# Xenopus laevis AP-2 complex subunit alpha (LOC108714918)

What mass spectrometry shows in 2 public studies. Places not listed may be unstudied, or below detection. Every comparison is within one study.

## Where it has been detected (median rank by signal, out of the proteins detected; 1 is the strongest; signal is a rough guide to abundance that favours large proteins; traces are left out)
- oocytes	#2300 of 5100 (1 study)

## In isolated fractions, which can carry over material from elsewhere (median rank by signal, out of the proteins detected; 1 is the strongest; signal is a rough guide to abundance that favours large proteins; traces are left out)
- egg extract, sucrose gradient fraction	#200 of 2000 (1 study)

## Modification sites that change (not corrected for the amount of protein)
- S623 phosphorylation (A0A8J1KKG1): Gwl depletion vs control antibody, at germinal vesicle breakdown, in progesterone-matured Xenopus laevis oocytes injected with HA-TRIM21 mRNA: quantified only in control GVBD (n=5)